== Equus caballus PTPA Serine/threonine-protein phosphatase 2A activator ==

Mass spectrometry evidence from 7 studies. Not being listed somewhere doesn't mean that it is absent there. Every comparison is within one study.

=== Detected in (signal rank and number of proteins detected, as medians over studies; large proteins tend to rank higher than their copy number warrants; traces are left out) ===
common digital extensor tendon; no. 430 of 3800 (1 study)
superficial digital flexor tendon; no. 500 of 4600 (1 study)
deep digital flexor tendon; no. 480 of 3900 (1 study)
articular cartilage; no. 750 of 3000 (1 study)
endometrium; no. 730 of 2000 (1 study)
right ventricle; no. 1400 of 4600 (1 study)
right atrium; no. 1300 of 3900 (2 studies, 1100 to 1500)
left atrium; no. 1300 of 3100 (3 studies, 1100 to 1500)
left ventricle; no. 1500 of 3600 (2 studies, 1500 to 1600)
myofibroblasts; no. 2200 of 3200 (1 study)